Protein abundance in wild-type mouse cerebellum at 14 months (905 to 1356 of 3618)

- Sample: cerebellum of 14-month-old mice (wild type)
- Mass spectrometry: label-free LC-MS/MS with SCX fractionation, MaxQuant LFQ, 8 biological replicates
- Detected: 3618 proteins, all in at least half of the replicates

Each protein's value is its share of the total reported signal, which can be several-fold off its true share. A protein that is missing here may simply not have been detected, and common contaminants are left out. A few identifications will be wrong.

gene name	name	amount (ppm)
Dgkg	Diacylglycerol kinase gamma	150
Sgta	Small glutamine-rich tetratricopeptide repeat-containing protein alpha	150
Eif4a1	Eukaryotic initiation factor 4A-I	150
Slc6a9	Sodium- and chloride-dependent glycine transporter 1	150
Mpp2	MAGUK p55 subfamily member 2	150
Snrpd2	Small nuclear ribonucleoprotein Sm D2	150
Sec22b	Vesicle-trafficking protein SEC22b	150
Fkbp2	Peptidyl-prolyl cis-trans isomerase FKBP2	150
Tceal5	Transcription elongation factor A protein-like 5	150
Fubp1	Far upstream element-binding protein 1	150
Ptgds	Prostaglandin-H2 D-isomerase	150
Oat	Ornithine aminotransferase, mitochondrial	150
Tpp1	Tripeptidyl-peptidase 1	150
Hcfc1	Host cell factor 1	150
Hibch	3-hydroxyisobutyryl-CoA hydrolase, mitochondrial	150
Erp44	Endoplasmic reticulum resident protein 44	150
Gprin1	G protein-regulated inducer of neurite outgrowth 1	150
Tomm20	Mitochondrial import receptor subunit TOM20 homolog	150
Acly	ATP-citrate synthase	150
Adam23	Disintegrin and metalloproteinase domain-containing protein 23	150
Hnrnpf	Heterogeneous nuclear ribonucleoprotein F	150
Ranbp1	Ran-specific GTPase-activating protein	150
Rpl10a	Large ribosomal subunit protein uL1	150
Ndufb3	NADH dehydrogenase [ubiquinone] 1 beta subcomplex subunit 3	150
Strap	Serine-threonine kinase receptor-associated protein	150
Cdc42ep4	Cdc42 effector protein 4	150
Snx1	Sorting nexin-1	150
Ppme1	Protein phosphatase methylesterase 1	150
Pdcd5	Programmed cell death protein 5	150
Dctn1	Dynactin subunit 1	150
Rpn1	Dolichyl-diphosphooligosaccharide--protein glycosyltransferase subunit 1	150
Ppp1r7	Protein phosphatase 1 regulatory subunit 7	150
2900026A02Rik	RIKEN cDNA 2900026A02 gene	140
Snrpd3	Small nuclear ribonucleoprotein Sm D3	140
Ddx1	ATP-dependent RNA helicase DDX1	140
Prkaca	cAMP-dependent protein kinase catalytic subunit alpha	140
Ppa2	Inorganic pyrophosphatase 2, mitochondrial	140
Gsn	Gelsolin	140
Gmps	GMP synthase [glutamine-hydrolyzing]	140
Rpl9	Large ribosomal subunit protein uL6	140
Khdrbs1	KH domain-containing, RNA-binding, signal transduction-associated protein 1	140
Cops4	COP9 signalosome complex subunit 4	140
Ssb	Lupus La protein homolog	140
Acp6	Lysophosphatidic acid phosphatase type 6	140
Cirbp	Cold-inducible RNA-binding protein	140
Scrn1	Secernin-1	140
Eif4e	Eukaryotic translation initiation factor 4E	140
Gltp	Glycolipid transfer protein	140
Mtx2	Metaxin-2	140
Alad	Delta-aminolevulinic acid dehydratase	140
Syne1	Nesprin-1	140
Rps9	Small ribosomal subunit protein uS4	140
Denr	Density-regulated protein	140
Ppp2r5e	Serine/threonine-protein phosphatase 2A 56 kDa regulatory subunit epsilon isoform	140
Txnl1	Thioredoxin-like protein 1	140
Ehd3	EH domain-containing protein 3	140
Capns1	Calpain small subunit 1	140
Mrrf	Ribosome-recycling factor, mitochondrial	140
Asns	Asparagine synthetase [glutamine-hydrolyzing]	140
Trpm3	Transient receptor potential cation channel subfamily M member 3	140
Ddx6	Probable ATP-dependent RNA helicase DDX6	140
Pa2g4	Proliferation-associated protein 2G4	140
Cdv3	Protein CDV3	140
Pgp	Glycerol-3-phosphate phosphatase	140
Lamc1	Laminin subunit gamma-1	140
Clasp2	CLIP associating protein 2	140
Kcnc3	Voltage-gated potassium channel KCNC3	140
Tns3	Tensin-3	140
Pdcd6ip	Programmed cell death 6-interacting protein	140
Bphl	Serine hydrolase BPHL	140
Rps24	Small ribosomal subunit protein eS24	140
Cdc37	Hsp90 co-chaperone Cdc37	140
Itsn1	Intersectin-1	140
Uqcr10	Cytochrome b-c1 complex subunit 9	130
Vat1l	Synaptic vesicle membrane protein VAT-1 homolog-like	130
Fhl1	Four and a half LIM domains protein 1	130
Yars	Tyrosine--tRNA ligase	130
Dnaja1	DnaJ homolog subfamily A member 1	130
Cat	Catalase	130
Rpl17	Large ribosomal subunit protein uL22	130
Ppp1cb	Serine/threonine-protein phosphatase PP1-beta catalytic subunit	130
Rps14	Small ribosomal subunit protein uS11	130
Bub3	Mitotic checkpoint protein BUB3	130
Rpl27a	Large ribosomal subunit protein uL15	130
Picalm	Phosphatidylinositol-binding clathrin assembly protein	130
Psmb1	Proteasome subunit beta type-1	130
Sltm	SAFB-like transcription modulator	130
Dync1li1	Cytoplasmic dynein 1 light intermediate chain 1	130
Cacna2d1	Voltage-dependent calcium channel subunit alpha-2/delta-1	130
Copa	Coatomer subunit alpha	130
Adam22	Disintegrin and metalloproteinase domain-containing protein 22	130
Ccar2	Cell cycle and apoptosis regulator protein 2	130
Mat2a	S-adenosylmethionine synthase isoform type-2	130
Fgf1	Fibroblast growth factor 1	130
Ppp1r2	Protein phosphatase inhibitor 2	130
Ptpn11	Tyrosine-protein phosphatase non-receptor type 11	130
Etfdh	Electron transfer flavoprotein-ubiquinone oxidoreductase	130
Rps11	Small ribosomal subunit protein uS17	130
Apoa4	Apolipoprotein A-IV	130
Pip4k2b	Phosphatidylinositol 5-phosphate 4-kinase type-2 beta	130
Tpm3-rs7	Tropomyosin 3, related sequence 7	130
Fech	Ferrochelatase, mitochondrial	130
Rdx	Radixin	130
Snu13	NHP2-like protein 1	130
Rgs8	Regulator of G-protein signaling 8	130
Ndrg4	Protein NDRG4	130
Rps12	Small ribosomal subunit protein eS12	130
Gcsh	Glycine cleavage system H protein, mitochondrial	130
Psma2	Proteasome subunit alpha type-2	130
Psmb4	Proteasome subunit beta type-4	130
Ablim1	Actin-binding LIM protein 1	130
Hnrnpab	Heterogeneous nuclear ribonucleoprotein A/B	130
Macroh2a2	Core histone macro-H2A.2	130
Ppp1ca	Serine/threonine-protein phosphatase PP1-alpha catalytic subunit	130
Lgi3	Leucine-rich repeat LGI family member 3	130
Rpl27	Large ribosomal subunit protein eL27	130
Rps26	Small ribosomal subunit protein eS26	130
Caprin1	Caprin-1	130
Clu	Clusterin	130
Psmd2	26S proteasome non-ATPase regulatory subunit 2	130
Ank3	Ankyrin 3, epithelial	130
Calu	Calumenin	130
Chchd6	MICOS complex subunit Mic25	130
Rpl21	Large ribosomal subunit protein eL21	130
Ap3b2	AP-3 complex subunit beta-2	130
Hyou1	Hypoxia up-regulated protein 1	130
Cacybp	Calcyclin-binding protein	130
Dnaja2	DnaJ homolog subfamily A member 2	130
Stam	Signal transducing adapter molecule 1	130
Acot1	Acyl-coenzyme A thioesterase 1	130
Acadvl	Very long-chain specific acyl-CoA dehydrogenase, mitochondrial	130
Elob	Elongin-B	130
Padi2	Protein-arginine deiminase type-2	130
Gna13	Guanine nucleotide-binding protein subunit alpha-13	130
Glrx	Glutaredoxin-1	130
Nap1l1	Nucleosome assembly protein 1-like 1	130
Syt12	Synaptotagmin-12	130
Dcps	m7GpppX diphosphatase	130
A1bg	Alpha-1B-glycoprotein	120
Cpsf7	Cleavage and polyadenylation specificity factor subunit 7	120
Tnc	Tenascin	120
Apoa2	Apolipoprotein A-II	120
Ppt1	Palmitoyl-protein thioesterase 1	120
Apeh	Acylamino-acid-releasing enzyme	120
Ptges3	Prostaglandin E synthase 3	120
Acyp2	Acylphosphatase-2	120
Me3	NADP-dependent malic enzyme, mitochondrial	120
Apex1	DNA repair nuclease/redox regulator APEX1	120
Nup98	Nuclear pore complex protein Nup98-Nup96	120
Elavl3	ELAV-like protein 3	120
Cryz	Quinone oxidoreductase	120
Idh1	Isocitrate dehydrogenase [NADP] cytoplasmic	120
Fis1	Mitochondrial fission 1 protein	120
Ccdc92	Coiled-coil domain-containing protein 92	120
Epn1	Epsin-1	120
Dync1i1	Cytoplasmic dynein 1 intermediate chain 1	120
Lap3	Cytosol aminopeptidase	120
Epdr1	Mammalian ependymin-related protein 1	120
Ubqln1	Ubiquilin-1	120
Fscn1	Fascin	120
Ppm1a	Protein phosphatase 1A	120
Btbd17	BTB/POZ domain-containing protein 17	120
Slc4a1	Band 3 anion transport protein	120
Macf1	Microtubule-actin cross-linking factor 1, isoforms 1/2/3/4	120
Ca4	Carbonic anhydrase 4	120
Vwa5a	von Willebrand factor A domain-containing protein 5A	120
Sacm1l	Phosphatidylinositol-3-phosphatase SAC1	120
Gc	Vitamin D-binding protein	120
Stx7	Syntaxin-7	120
Tcea1	Transcription elongation factor A protein 1	120
Dazap1	DAZ-associated protein 1	120
Cdc42	Cell division control protein 42 homolog	120
Lrrc59	Leucine-rich repeat-containing protein 59	120
Sv2b	Synaptic vesicle glycoprotein 2B	120
Cbx3	Chromobox protein homolog 3	120
Tln2	Talin-2	120
Epb41	Protein 4.1	120
Erc1	ELKS/Rab6-interacting/CAST family member 1	120
Dgkz	Diacylglycerol kinase zeta	120
Pgd	6-phosphogluconate dehydrogenase, decarboxylating	120
Dhx9	ATP-dependent RNA helicase A	120
Psmc5	26S proteasome regulatory subunit 8	120
Kcna1	Potassium voltage-gated channel subfamily A member 1	120
Ahsg	Alpha-2-HS-glycoprotein	120
Ube2m	NEDD8-conjugating enzyme Ubc12	120
Nudt21	Cleavage and polyadenylation specificity factor subunit 5	120
Eif2s3x	Eukaryotic translation initiation factor 2 subunit 3, X-linked	120
Rock2	Rho-associated protein kinase	120
Eps8l2	Epidermal growth factor receptor kinase substrate 8-like protein 2	120
Gk	Glycerol kinase	120
Lonp1	Lon protease homolog, mitochondrial	120
Rbx1	E3 ubiquitin-protein ligase RBX1	120
Kcnab1	Voltage-gated potassium channel subunit beta-1	120
Stoml2	Stomatin-like protein 2, mitochondrial	120
Cmas	N-acylneuraminate cytidylyltransferase	120
Cyfip1	Cytoplasmic FMR1-interacting protein 1	120
Phpt1	14 kDa phosphohistidine phosphatase	120
Uba2	SUMO-activating enzyme subunit 2	120
Psmc2	26S proteasome regulatory subunit 7	120
Uba5	Ubiquitin-like modifier-activating enzyme 5	120
Sars1	Serine--tRNA ligase, cytoplasmic	110
Mug1	Murinoglobulin-1	110
Prkcsh	Glucosidase 2 subunit beta	110
Plpbp	Pyridoxal phosphate homeostasis protein	110
Rab5b	Ras-related protein Rab-5B	110
Tpp2	Tripeptidyl-peptidase 2	110
Gstk1	Glutathione S-transferase kappa 1	110
Gpm6b	Neuronal membrane glycoprotein M6-b	110
Blmh	Bleomycin hydrolase	110
Rbm3	RNA-binding protein 3	110
Arhgap26	Rho GTPase-activating protein 26	110
Myo1d	Unconventional myosin-Id	110
Rbbp7	Histone-binding protein RBBP7	110
Fxyd6	FXYD domain-containing ion transport regulator 6	110
Adprh	ADP-ribosylhydrolase ARH1	110
Ephx1	Epoxide hydrolase 1	110
Rbbp9	Serine hydrolase RBBP9	110
Arl3	ADP-ribosylation factor-like protein 3	110
Pfas	Phosphoribosylformylglycinamidine synthase	110
Farsb	Phenylalanine--tRNA ligase beta subunit	110
Cryab	Alpha-crystallin B chain	110
Nnt	NAD(P) transhydrogenase, mitochondrial	110
Spta1	Spectrin alpha chain, erythrocytic 1	110
Eif4a3	Eukaryotic initiation factor 4A-III	110
Cops8	COP9 signalosome complex subunit 8	110
Psmc3	26S proteasome regulatory subunit 6A	110
Rab11fip5	Rab11 family-interacting protein 5	110
Camsap1	Calmodulin-regulated spectrin-associated protein 1	110
Stx12	Syntaxin-12	110
Farp1	FERM, ARHGEF and pleckstrin domain-containing protein 1	110
Wbp2	WW domain-binding protein 2	110
Pdap1	28 kDa heat- and acid-stable phosphoprotein	110
Decr1	2,4-dienoyl-CoA reductase [(3E)-enoyl-CoA-producing], mitochondrial	110
Lancl1	Glutathione S-transferase LANCL1	110
Fahd1	Oxaloacetate tautomerase FAHD1, mitochondrial	110
Gart	Trifunctional purine biosynthetic protein adenosine-3	110
Ap1m1	AP-1 complex subunit mu-1	110
Inpp1	Inositol polyphosphate 1-phosphatase	110
Uchl3/Uchl4	Ubiquitin carboxyl-terminal hydrolase isozyme L3	110
Api5	Apoptosis inhibitor 5	110
Sfxn1	Sideroflexin-1	110
Ndufaf2	NADH dehydrogenase [ubiquinone] 1 alpha subcomplex assembly factor 2	110
Crip2	Cysteine-rich protein 2	110
Kras	GTPase KRas	110
Vps29	Vacuolar protein sorting-associated protein 29	110
Rab5c	Ras-related protein Rab-5C	110
Twf1	Twinfilin-1	110
Rpl8	Large ribosomal subunit protein uL2	110
Smap	Small acidic protein	110
Slc7a5	Large neutral amino acids transporter small subunit 1	110
Rpl19	Large ribosomal subunit protein eL19	110
Kars1	Lysine--tRNA ligase	110
Cuta	Protein CutA	110
Pdia6	Protein disulfide-isomerase A6	110
Srsf7	Serine/arginine-rich splicing factor 7	110
Fam98b	Protein FAM98B	110
Dmxl2	DmX-like protein 2	110
Psmb5	Proteasome subunit beta type-5	110
Cst3	Cystatin-C	110
Timm10	Mitochondrial import inner membrane translocase subunit Tim10	110
Inpp4a	Inositol polyphosphate-4-phosphatase type I A	110
Pdxp	Chronophin	110
S100a13	Protein S100-A13	110
Grb2	Growth factor receptor-bound protein 2	110
Cops2	COP9 signalosome complex subunit 2	110
Sugt1	Protein SGT1 homolog	110
Ube2l3	Ubiquitin-conjugating enzyme E2 L3	110
Chn2	Beta-chimaerin	110
Adss1	Adenylosuccinate synthetase isozyme 1	110
Syngr3	Synaptogyrin-3	110
Atp8a1	Phospholipid-transporting ATPase IA	110
Dclk1	Serine/threonine-protein kinase DCLK1	110
Aspa	Aspartoacylase	110
Pakap	PALM2-AKAP2 fusion protein	110
Abi1	Abl interactor 1	110
Vars1	Valine--tRNA ligase	110
Hnrnph2	Heterogeneous nuclear ribonucleoprotein H2	100
Dlg4	Disks large homolog 4	100
Sarnp	SAP domain-containing ribonucleoprotein	100
Tsga10	Testis specific 10	100
Atad3a	ATPase family AAA domain-containing protein 3A	100
Dtd1	D-aminoacyl-tRNA deacylase 1	100
Top1	DNA topoisomerase 1	100
Gpsm1	G-protein-signaling modulator 1	100
Paics	Bifunctional phosphoribosylaminoimidazole carboxylase/phosphoribosylaminoimidazole succinocarboxamide synthetase	100
Safb	Scaffold attachment factor B1	100
Ubl4a	Ubiquitin-like protein 4A	100
Katnb1	Katanin p80 WD40 repeat-containing subunit B1	100
Gmpr	GMP reductase 1	100
Mecr	Enoyl-[acyl-carrier-protein] reductase, mitochondrial	100
Psmd4	26S proteasome non-ATPase regulatory subunit 4	100
Hacd3	Very-long-chain (3R)-3-hydroxyacyl-CoA dehydratase 3	100
Cops3	COP9 signalosome complex subunit 3	100
Iars2	Isoleucine--tRNA ligase, mitochondrial	100
Pacsin2	Protein kinase C and casein kinase substrate in neurons protein 2	100
Cd200	OX-2 membrane glycoprotein	100
Ddx3x/D1Pas1	ATP-dependent RNA helicase DDX3X	100
Syngr1	Synaptogyrin-1	100
Anp32b	Acidic leucine-rich nuclear phosphoprotein 32 family member B	100
Hspa1a/Hspa1b	Heat shock 70 kDa protein 1A	100
Agpat4	1-acyl-sn-glycerol-3-phosphate acyltransferase delta	100
Sf1	Splicing factor 1	100
Acad8	Isobutyryl-CoA dehydrogenase, mitochondrial	100
Baiap2	BAR/IMD domain-containing adapter protein 2	100
Ubqln2	Ubiquilin-2	100
Sorbs1	Sorbin and SH3 domain containing 1	100
Coro2b	Coronin-2B	100
Arfgap1	ADP-ribosylation factor GTPase-activating protein 1	100
App	Amyloid-beta precursor protein	100
Trappc8	Trafficking protein particle complex 8	100
Ppp2r2a	Serine/threonine-protein phosphatase 2A 55 kDa regulatory subunit B alpha isoform	100
Prkar1a	cAMP-dependent protein kinase type I-alpha regulatory subunit	100
Trim2	Tripartite motif-containing protein 2	100
Hmgcl	Hydroxymethylglutaryl-CoA lyase, mitochondrial	100
Clic1	Chloride intracellular channel protein 1	100
Psmd11	26S proteasome non-ATPase regulatory subunit 11	100
Guk1	Guanylate kinase	100
C3	Complement C3	100
Rab10	Ras-related protein Rab-10	100
Nceh1	Neutral cholesterol ester hydrolase 1	100
Puf60	Poly(U)-binding-splicing factor PUF60	100
Akr7a2	Aflatoxin B1 aldehyde reductase member 2	99
Fnbp1	Formin-binding protein 1	99
Elavl2	ELAV-like protein 2	99
Tbca	Tubulin-specific chaperone A	99
Sec13	Protein SEC13 homolog	99
Ezr	Ezrin	99
Diras2	GTP-binding protein Di-Ras2	99
Arpc5	Actin-related protein 2/3 complex subunit 5	99
Wdr7	WD repeat-containing protein 7	99
Apod	Apolipoprotein D	98
Pitrm1	Presequence protease, mitochondrial	98
Echdc1	Ethylmalonyl-CoA decarboxylase	98
Suclg2	Succinate--CoA ligase [GDP-forming] subunit beta, mitochondrial	98
Rpl10/Rpl10l	Large ribosomal subunit protein uL16	98
Raly	RNA-binding protein Raly	98
Tjp2	Tight junction protein 2	98
Atp1b3	Sodium/potassium-transporting ATPase subunit beta-3	97
Ppm1h	Protein phosphatase 1H	97
Tomm40	Mitochondrial import receptor subunit TOM40 homolog	97
Gria1	Glutamate receptor 1	97
Srsf4	Serine/arginine-rich splicing factor 4	96
Gad1	Glutamate decarboxylase 1	96
Mcts1/Mcts2	Malignant T-cell-amplified sequence 1	96
Hspa2	Heat shock-related 70 kDa protein 2	96
Tln1	Talin-1	96
Grm1	Metabotropic glutamate receptor 1	96
Pcbp3	Poly(rC)-binding protein 3	96
Gars1	Glycine--tRNA ligase	96
Slc2a3	Solute carrier family 2, facilitated glucose transporter member 3	96
Glrx3	Glutaredoxin-3	96
Ddost	Dolichyl-diphosphooligosaccharide--protein glycosyltransferase 48 kDa subunit	96
Nmral1	NmrA-like family domain-containing protein 1	95
Cops7a	COP9 signalosome complex subunit 7a	95
Map6d1	MAP6 domain-containing protein 1	94
Dynll1	Dynein light chain 1, cytoplasmic	94
Eps15l1	Epidermal growth factor receptor substrate 15-like 1	94
Flna	Filamin-A	94
Sccpdh	Saccharopine dehydrogenase-like oxidoreductase	94
Maob	Amine oxidase [flavin-containing] B	94
Gad2	Glutamate decarboxylase 2	94
Cdc42ep1	Cdc42 effector protein 1	94
Bola2	BolA-like protein 2	94
Arhgef7	Rho guanine nucleotide exchange factor 7	93
Cmtm5	CKLF-like MARVEL transmembrane domain-containing protein 5	93
Mad1l1	Mitotic spindle assembly checkpoint protein MAD1	93
Eftud2	116 kDa U5 small nuclear ribonucleoprotein component	93
Fxr2	RNA-binding protein FXR2	93
Slc4a10	Sodium-driven chloride bicarbonate exchanger	93
Ipo9	Importin-9	93
Rpl15	Large ribosomal subunit protein eL15	93
Nudc	Nuclear migration protein nudC	93
Syap1	Synapse-associated protein 1	92
Lyrm4	LYR motif-containing protein 4	92
Braf	Serine/threonine-protein kinase B-raf	92
Mindy1	Ubiquitin carboxyl-terminal hydrolase MINDY-1	92
Col1a1	Collagen alpha-1(I) chain	92
Srgap2	SLIT-ROBO Rho GTPase-activating protein 2	92
Usp14	Ubiquitin carboxyl-terminal hydrolase 14	92
Osbpl1a	Oxysterol-binding protein-related protein 1	92
Dek	Protein DEK	92
Psmc6	26S proteasome regulatory subunit 10B	92
Lnpk	Endoplasmic reticulum junction formation protein lunapark	91
Snrpc	U1 small nuclear ribonucleoprotein C	91
Ctsb	Cathepsin B	91
Lamb2	Laminin subunit beta-2	91
Coq9	Ubiquinone biosynthesis protein COQ9, mitochondrial	91
Gabrb2	Gamma-aminobutyric acid receptor subunit beta-2	91
Hsd17b4	Peroxisomal multifunctional enzyme type 2	91
Flot2	Flotillin-2	91
Mrps15	Small ribosomal subunit protein uS15m	91
Prkar2a	cAMP-dependent protein kinase type II-alpha regulatory subunit	91
Fah	Fumarylacetoacetase	91
Psma3	Proteasome subunit alpha type-3	90
Rab21	Ras-related protein Rab-21	90
Hars1	Histidine--tRNA ligase, cytoplasmic	90
Celf1	CUGBP Elav-like family member 1	90
Rps28	Small ribosomal subunit protein eS28	90
Slc20a2	Sodium-dependent phosphate transporter 2	90
Eea1	Early endosome antigen 1	89
Actn1	Alpha-actinin-1	89
Gas7	Growth arrest-specific protein 7	89
Psmc4	26S proteasome regulatory subunit 6B	89
Itm2b	Integral membrane protein 2B	89
Gria2	Glutamate receptor	89
Prune1	Exopolyphosphatase PRUNE1	88
Rogdi	Protein rogdi homolog	88
Sparcl1	SPARC-like protein 1	88
Pepd	Xaa-Pro dipeptidase	88
Smarcc2	SWI/SNF complex subunit SMARCC2	88
Akr1b10	aldose reductase	88
Cacna1a	Voltage-dependent P/Q-type calcium channel subunit alpha-1A	88
Samm50	Sorting and assembly machinery component 50 homolog	87
Slk	STE20-like serine/threonine-protein kinase	87
Acsf2	Medium-chain acyl-CoA ligase ACSF2, mitochondrial	87
Eloc	Elongin-C	87
Rnps1	RNA-binding protein with serine-rich domain 1	87
Snx27	Sorting nexin-27	87
Dmtn	Dematin	87
Cask	Peripheral plasma membrane protein CASK	87
Gpd1l	Glycerol-3-phosphate dehydrogenase 1-like protein	87
Myg1	MYG1 exonuclease	86
Mapre1	Microtubule-associated protein RP/EB family member 1	86
Col4a2	Collagen alpha-2(IV) chain	86
Gnaz	Guanine nucleotide-binding protein G(z) subunit alpha	86
Tpd52l2	Tumor protein D52-like 2	86
Rps6ka1	Ribosomal protein S6 kinase alpha-1	86
Fam136a	Protein FAM136A	86
Prpf19	Pre-mRNA-processing factor 19	86
Plcb1	1-phosphatidylinositol 4,5-bisphosphate phosphodiesterase beta-1	86
Mpp1	55 kDa erythrocyte membrane protein	86
Rps17	Small ribosomal subunit protein eS17	86
Nae1	NEDD8-activating enzyme E1 regulatory subunit	86
Rbm39	RNA-binding protein 39	86
Sf3b2	Splicing factor 3B subunit 2	86
Snta1	Alpha-1-syntrophin	85
Dctn3	Dynactin subunit 3	85
Nos1	Nitric oxide synthase 1	85
Mccc2	Methylcrotonoyl-CoA carboxylase beta chain, mitochondrial	85
Rab18	Ras-related protein Rab-18	85
Ctbp2	C-terminal-binding protein 2	85
Rcn2	Reticulocalbin-2	85
Mpst	3-mercaptopyruvate sulfurtransferase	85
Setd7	Histone-lysine N-methyltransferase SETD7	85
Bcat1	Branched-chain-amino-acid aminotransferase, cytosolic	84
Rock1	Rho-associated protein kinase 1	84
Ncan	Neurocan core protein	84
Naxd	ATP-dependent (S)-NAD(P)H-hydrate dehydratase	84
Dars1	Aspartate--tRNA ligase, cytoplasmic	84
Txnrd1	Thioredoxin reductase 1, cytoplasmic	84
Agk	Acylglycerol kinase, mitochondrial	84
Ndufv3	NADH:ubiquinone oxidoreductase core subunit V3	84